== CDC42 – Cell division control protein 42 homolog in Macaca mulatta ==

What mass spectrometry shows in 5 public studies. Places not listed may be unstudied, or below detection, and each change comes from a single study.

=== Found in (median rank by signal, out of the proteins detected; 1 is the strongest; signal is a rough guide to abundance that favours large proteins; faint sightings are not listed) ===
  lung  no. 220 of 6200 (1 study)
  hypothalamus  no. 230 of 6100 (1 study)
  superior temporal gyrus  no. 240 of 6000 (1 study)
  thymus  no. 290 of 6800 (1 study)
  spleen  no. 280 of 6400 (1 study)
  duodenum  no. 270 of 5900 (1 study)
  cecum  no. 290 of 6500 (1 study)
  supramarginal gyrus  no. 280 of 6200 (1 study)
  hippocampus  no. 280 of 5800 (1 study)
  stomach  no. 310 of 6600 (1 study)
  thyroid gland  no. 280 of 5000 (1 study)
  frontal pole  no. 320 of 6000 (1 study)
  pituitary gland  no. 390 of 7200 (1 study)
  ileocecum  no. 330 of 5300 (1 study)
  uterus  no. 330 of 4800 (1 study)
  adrenal gland  no. 430 of 7100 (1 study)
  entorhinal cortex  no. 200 of 1300 (1 study)
  carotid artery  no. 410 of 4500 (1 study)
  primary visual cortex  no. 220 of 1200 (1 study)
  aortic arch  no. 440 of 4800 (1 study)
  dorsolateral prefrontal cortex  no. 220 of 1100 (1 study)
  fallopian tube  no. 520 of 6400 (1 study)
  pancreas  no. 500 of 5300 (1 study)
  skin of back  no. 530 of 5300 (1 study)
  femoral artery  no. 440 of 3500 (1 study)
  ovary  no. 520 of 4400 (1 study)
  femoral vein  no. 470 of 3300 (1 study)
  liver  no. 580 of 4900 (1 study)
  kidney  no. 640 of 5900 (1 study)
  facial skin  no. 500 of 3400 (1 study)
  seminal plasma  no. 570 of 1600 (1 study)
  heart  no. 860 of 3300 (1 study)
  skeletal muscle  no. 720 of 2000 (1 study)

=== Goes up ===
  water-insoluble vs water-soluble fraction, young, in lens nucleus of female rhesus macaques: 6.2-fold (n=4)

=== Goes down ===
  gestation day 135 vs day 85, in albumin-depleted amniotic fluid from pregnant rhesus macaques: 1.4-fold (n=7)